Title: Mus musculus Rab24 (Ras-related protein Rab-24) [P35290]

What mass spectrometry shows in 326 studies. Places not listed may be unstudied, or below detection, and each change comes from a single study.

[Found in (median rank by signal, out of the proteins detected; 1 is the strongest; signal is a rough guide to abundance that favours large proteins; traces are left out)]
brainstem | rank 1000 of 5000 (2 studies, 780 to 1300)
kidney tubules | rank 1300 of 6100 (2 studies, 1300 to 1400)
spinal cord | rank 1500 of 5300 (2 studies, 940 to 2100)
MH22a cells | rank 2000 of 6300 (1 study)
mammary xenograft tumor (Homo sapiens with Mus musculus) | rank 2300 of 8100 (1 study)
diaphragm | rank 2000 of 6100 (1 study)
lung neutrophils | rank 1800 of 4200 (1 study)
skeletal muscle fibers | rank 1200 of 1800 (1 study)
pancreatic cancer organoids | rank 2000 of 5100 (1 study)
immortalized macrophages | rank 2000 of 4900 (1 study)
forebrain | rank 2500 of 7600 (1 study)
skeletal muscle | rank 1800 of 3800 (5 studies, 380 to 3800)
superior mesenteric artery | rank 1500 of 2400 (1 study)
cortex | rank 2200 of 5400 (2 studies, 2000 to 2500)
cerebellum | rank 2400 of 6300 (6 studies, 940 to 3000)
liver-recruited macrophages | rank 2100 of 4600 (1 study)
nucleus pulposus | rank 2000 of 4300 (1 study)
BV-2 cells | rank 2400 of 6200 (3 studies, 1200 to 4100)
cardiomyocytes | rank 2400 of 5800 (2 studies, 2000 to 2700)
thalamus | rank 2900 of 8800 (1 study)
C2C12 myotubes | rank 2300 of 5400 (2 studies, 440 to 4100)
NSC-34 cells | rank 2500 of 6300 (1 study)
spinal cord macrophages | rank 2900 of 8400 (1 study)
cultured microglia | rank 2700 of 7000 (1 study)
frontal cortex | rank 2400 of 5400 (2 studies, 1900 to 2900)
hematopoietic progenitor cells | rank 2700 of 6600 (1 study)
bone marrow neutrophils | rank 2100 of 4000 (3 studies, 1600 to 2300)
muscle-tendon junction | rank 2000 of 3400 (1 study)
dorsal root ganglion | rank 3000 of 7900 (3 studies, 2600 to 3400)
dentate gyrus | rank 2300 of 4700 (1 study)
brain | rank 2600 of 6000 (28 studies, middle half 2200 to 3200)
prefrontal cortex | rank 2600 of 5600 (4 studies, 2000 to 3300)
striatum | rank 2700 of 6100 (6 studies, 1900 to 3300)
retina | rank 2600 of 5900 (6 studies, 2300 to 3300)
cerebral cortex | rank 2700 of 6300 (11 studies, middle half 2500 to 3300)
hippocampus | rank 2400 of 5000 (28 studies, middle half 2000 to 2700)
epididymal white adipose tissue | rank 2900 of 6700 (2 studies, 2500 to 3200)
hepatocytes | rank 2400 of 4900 (4 studies, 1300 to 3100)
tenocytes | rank 2800 of 6200 (1 study)
hypothalamus | rank 2900 of 6700 (4 studies, 2000 to 3600)
round spermatids | rank 2800 of 6100 (2 studies)
cytotoxic T cells | rank 3000 of 6800 (2 studies, 2900 to 3000)
heart left ventricle | rank 2600 of 5100 (2 studies, 2200 to 2900)
naive CD4+ T cells | rank 2200 of 3800 (1 study)
peritoneal macrophages | rank 3000 of 6800 (1 study)
splenic red pulp macrophages | rank 2900 of 6400 (1 study)
paw skin | rank 3000 of 6900 (2 studies, 2400 to 3700)
gastric epithelial cells | rank 2400 of 4400 (1 study)
colon epithelium (Mus musculus with Citrobacter rodentium) | rank 2900 of 6300 (1 study)
oocytes | rank 2300 of 3900 (3 studies, 1400 to 3500)
midbrain | rank 2600 of 5100 (1 study)
blood myeloid cells | rank 2900 of 6000 (1 study)
tibialis anterior muscle | rank 2000 of 3000 (1 study)
cancer-associated fibroblasts | rank 2800 of 5500 (1 study)
NIH-3T3 cells | rank 3100 of 6800 (1 study)
neuroblastoma tumor | rank 3400 of 8200 (2 studies, 2800 to 4100)
neural retina | rank 3000 of 6200 (2 studies, 2700 to 3300)
pancreatic islets | rank 3500 of 8400 (3 studies, 2100 to 4200)
soleus muscle | rank 2700 of 5000 (3 studies, 2400 to 3500)
Hepa 1-6 cells | rank 3400 of 7800 (1 study)
brown adipose tissue | rank 2900 of 5600 (6 studies, 2400 to 4100)
spinal cord stem cell cultures | rank 3400 of 7700 (1 study)
cultured hippocampal neurons | rank 2600 of 4400 (1 study)
sciatic nerve | rank 3300 of 7000 (3 studies, 2900 to 3300)
N9 microglia | rank 3100 of 6300 (1 study)
glomerulus | rank 2800 of 5000 (2 studies, 2300 to 3200)
bone marrow inflammatory monocytes | rank 3200 of 6700 (1 study)
activated CD4+ T cells | rank 2700 of 4800 (1 study)
forebrain excitatory neurons | rank 2700 of 4700 (1 study)
cortical astrocytes | rank 3200 of 6500 (1 study)
MIN6 cells | rank 3600 of 8300 (1 study)
B16 cells | rank 3000 of 5600 (1 study)
subcutaneous adipose tissue | rank 3700 of 8700 (1 study)
cortical neurons | rank 3200 of 6500 (4 studies, 2800 to 5900)
nucleus accumbens | rank 2900 of 5400 (1 study)
Paneth cells (Mus musculus with Salmonella enterica) | rank 2700 of 4600 (1 study)
spermatocytes | rank 3400 of 7000 (1 study)
microglia | rank 3200 of 6300 (7 studies, 1500 to 4100)
primary myoblasts | rank 3200 of 6000 (1 study)
liver | rank 3200 of 6000 (35 studies, middle half 2800 to 3800)
CD8+ T cells | rank 3500 of 7100 (5 studies, 1500 to 4700)
subcutaneous white adipose tissue | rank 3500 of 7100 (2 studies, 3300 to 3600)
corpus callosum | rank 3000 of 5100 (2 studies, 2100 to 3800)
heart | rank 3100 of 5700 (8 studies, middle half 2800 to 3500)
sperm | rank 2900 of 4700 (2 studies, 2600 to 3100)
primary neurons | rank 4000 of 9200 (1 study)
Paneth cells | rank 2800 of 4600 (1 study)
astrocytes | rank 3500 of 6800 (2 studies, 2600 to 4300)
gonadal white adipocytes | rank 3700 of 7600 (1 study)
right ventricle | rank 2900 of 4800 (2 studies, 2800 to 3000)
inhibitory forebrain neurons | rank 2600 of 3800 (1 study)
ovary | rank 3500 of 6900 (2 studies)
leukemia stem cells | rank 3300 of 6100 (2 studies, 2200 to 4400)
alveolar macrophages | rank 2700 of 4000 (1 study)
spleen B cells | rank 3300 of 5900 (2 studies, 3000 to 3500)
gonadal adipose tissue | rank 3500 of 6400 (1 study)
kidney | rank 3300 of 5800 (17 studies, middle half 2900 to 3600)
visceral adipose tissue | rank 4100 of 8700 (1 study)
thoracic aorta | rank 3900 of 7900 (1 study)
left ventricle | rank 3000 of 4800 (3 studies, 2700 to 3200)
IMG microglial cells | rank 3900 of 7700 (2 studies, 3300 to 4500)
testis | rank 3700 of 7200 (4 studies, 2900 to 4100)
adipose tissue | rank 3600 of 6500 (1 study)
embryonic stem cells | rank 3200 of 5200 (3 studies, 2500 to 3400)
left atrium | rank 3300 of 5300 (2 studies, 2900 to 3700)
CD4+ T cells | rank 3900 of 7200 (4 studies, 3100 to 4700)
fibroblasts | rank 4100 of 7900 (1 study)
mast cells | rank 3700 of 6600 (1 study)
immortalized bone marrow-derived macrophages | rank 3500 of 5700 (2 studies, 3200 to 3800)
hippocampal neurons | rank 4000 of 7300 (2 studies, 3800 to 4100)
brain endothelial cells | rank 3400 of 5500 (3 studies, 1900 to 3500)
Th2 cells | rank 3900 of 7200 (2 studies, 3900 to 4000)
C2C12 cells | rank 3600 of 6100 (2 studies, 2600 to 4600)
bone marrow | rank 4100 of 7600 (2 studies, 3900 to 4200)
lymph node T cells | rank 3900 of 7000 (1 study)
γδT17 cells | rank 3700 of 6100 (1 study)
aorta | rank 3300 of 4800 (1 study)
stomach | rank 4200 of 7700 (3 studies, 3900 to 5800)
mini-oocytes | rank 3700 of 6000 (1 study)
hepatoma cells | rank 4500 of 8600 (1 study)
B cells | rank 4000 of 6800 (2 studies, 3900 to 4000)
embryonic fibroblasts | rank 4000 of 6800 (10 studies, middle half 3600 to 4200)
kidney glomerulus | rank 4500 of 8800 (1 study)
colon epithelial cells | rank 4000 of 6800 (3 studies, 2700 to 4600)
spinal cord neural stem cells | rank 3600 of 5400 (1 study)
bone marrow-derived macrophages | rank 4000 of 6400 (4 studies, 3100 to 4000)
spermatogonia | rank 4300 of 7300 (1 study)
MutuDC cells | rank 4000 of 6400 (1 study)
T cells | rank 4200 of 6800 (2 studies, 3400 to 4900)
J774A.1 cells | rank 3900 of 5900 (1 study)
intestinal epithelial cells | rank 4400 of 7300 (1 study)
posterior presomitic mesoderm | rank 4400 of 7400 (1 study)
activated B cells | rank 4600 of 7800 (2 studies, 4300 to 4900)
lung | rank 4400 of 7000 (7 studies, 3800 to 6300)
cardiac outflow tract | rank 4200 of 6200 (1 study)
lung fibroblasts | rank 4500 of 7100 (1 study)
ML-1 cells | rank 4600 of 7100 (1 study)
pancreas | rank 4700 of 7400 (2 studies, 4000 to 5300)
pancreatic cancer cells | rank 4600 of 7100 (1 study)
colon | rank 5200 of 8800 (3 studies, 4800 to 6100)
spleen | rank 5200 of 8200 (6 studies, 2800 to 5700)
glomeruli | rank 5800 of 9700 (1 study)
B16-F10 cells | rank 5100 of 7400 (1 study)
somites | rank 5300 of 7800 (1 study)
blood progenitor cells | rank 5600 of 8300 (1 study)

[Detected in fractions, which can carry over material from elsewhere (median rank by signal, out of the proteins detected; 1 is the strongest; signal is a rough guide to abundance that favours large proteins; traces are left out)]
brain microvessels, microvascular fragments | rank 1700 of 9100 (1 study)
mesothelial cells, membranes | rank 1600 of 6000 (1 study)
hippocampus, synaptosomes | rank 2100 of 8100 (1 study)
cerebral cortex, synaptosomes | rank 2400 of 8100 (1 study)
bone marrow, membranes | rank 2500 of 8500 (1 study)

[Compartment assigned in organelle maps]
endoplasmic reticulum and golgi apparatus (UniProt gives cytoplasm and cytosol) | E14TG2a cells

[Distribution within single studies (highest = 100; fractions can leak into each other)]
kidney 100, thymus 41
BV-2 cells 100, cultured microglia 76, microglia 35
brain 100, kidney 71, liver 52
brain 100, subcutaneous white adipose tissue 64, gonadal adipose tissue 58, bone marrow 58, down to large intestine 29

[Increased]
4 weeks vs 1 week of age, in brain of C57BL/6J mice: 2.1-fold (n=9)
DSS colitis day 10 vs healthy, in decellularized extracellular matrix of colon from mice: 1.5-fold (n=5)
CYLD-deficient vs wild-type, day 3 of reprogramming, in mouse embryonic fibroblasts and early iPSC colonies during reprogramming with Yamanaka factors: 1.8-fold (n=3)
extracellular Kdo2-lipid A (1 ng/mL, 24 h) vs untreated, in immortalized bone-marrow-derived macrophages from mice: 3.6-fold (n=3)
transfected Kdo2-lipid A (1 ng/mL, 24 h) vs untreated, in immortalized bone-marrow-derived macrophages from mice: 2.9-fold (n=3)
Pam3CSK4 priming then transfected Kdo2-lipid A vs untreated, in immortalized bone-marrow-derived macrophages from mice: 2.1-fold (n=3)
Pam3CSK4 priming then transfected lipid IVa vs untreated, in immortalized bone-marrow-derived macrophages from mice: 2.8-fold (n=3)
Foxn1 overexpression vs GFP control, both in hypoxia, in cultured mouse keratinocytes co-cultured with dermal fibroblasts: 1.5-fold
4 weeks vs 1 week of age, in kidney of C57BL/6J mice: 1.6-fold (n=10)
IMT vs vehicle, both on a high-fat diet, in ultrapure mitochondria isolated from liver of adult male C57BL/6N mice on a high-fat diet: 1.6-fold (n=3)

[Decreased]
anti-CD40 + IL-4 (40 h) vs naive, in B cells purified from lymph nodes of adult C57BL/6 mice: 1.5-fold (n=3)
anti-IgM + IL-4 (40 h) vs naive, in B cells purified from lymph nodes of adult C57BL/6 mice: 1.7-fold (n=3)
medium from Atg7 knockout adipocytes vs medium from wild type adipocytes, both on high-fat diet, in medium conditioned for 24 h by gonadal white adipose tissue adipocytes from high-fat-diet-fed mice: 1.5-fold (n=4)
heterozygous Chchd10 mutant knock-in vs wild type, in heart tissue of mice: 1.7-fold (n=4)
LPS (6 h) vs untreated, in immortalized mouse macrophages (wild type): 1.6-fold (n=3)
LPS (24 h) vs untreated, in immortalized mouse macrophages (wild type): 1.7-fold (n=3)
LPS (6 h) vs untreated, in MARCKS knockout cells, in immortalized mouse macrophages with CRISPR MARCKS knockout: 2-fold (n=3)
LPS (24 h) vs untreated, in MARCKS knockout cells, in immortalized mouse macrophages with CRISPR MARCKS knockout: 1.6-fold (n=3)
high-fat diet, L-NAME and chronic hypoxia vs standard chow diet, in left ventricle of adult mice: 1.8-fold (n=5)
chronic hypoxia added to high-fat diet and L-NAME vs high-fat diet and L-NAME alone, in left ventricle of adult mice: 1.7-fold (n=5)
CDAHFD vs regular chow, in liver of mice: 1.9-fold (n=6)
APP NL-G-F knock-in vs wild type, 12 months old, in CD11b-positive microglia isolated from cerebrum of mice: 1.7-fold (n=3)
postnatal day 15 vs day 10, in oocytes isolated from mouse ovaries: 2.4-fold (n=6)
Pkp2 conditional knockout vs control, in right ventricle of mice: 1.3-fold (n=5)
chronic hypoxia vs standard chow diet (normoxia), in right ventricle of adult mice: 1.6-fold (n=4)
round spermatids vs late diplotene spermatocytes, in sorted male germ cells from mouse testis: 1.6-fold (n=3)
smooth muscle-specific LRP1 knockout vs wild type, in superior mesenteric artery of 14-week-old mice: quantified only in wild type (n=4)
young plasma sEV injection vs PBS injection, in testis of 21-month-old male C57BL/6J mice: 1.6-fold (n=4)

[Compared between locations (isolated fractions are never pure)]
isolated brain endothelial cells vs full brain tissue, in Mus musculus: 1.9-fold lower (n=4)
kidney vs brain, in Mus musculus: 1.4-fold lower (n=2)
liver vs brain, in Mus musculus: 1.9-fold lower (n=2)
lung vs kidney, in Mus musculus: quantified only in kidney (n=3)

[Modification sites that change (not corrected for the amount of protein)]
S160 phosphorylation (P35290): pilocarpine-induced status epilepticus vs mock treatment, both 24 h after, diazepam given to both, in hippocampus of adult male C57BL/6N mice: 1.4-fold higher (n=4)
Y37 phosphotyrosine (P35290): Fgfr2 lacking exon 18 vs full-length Fgfr2, in mouse NMuMG mammary epithelial cells stably expressing the indicated construct: quantified only in Fgfr2-dE18 (n=3)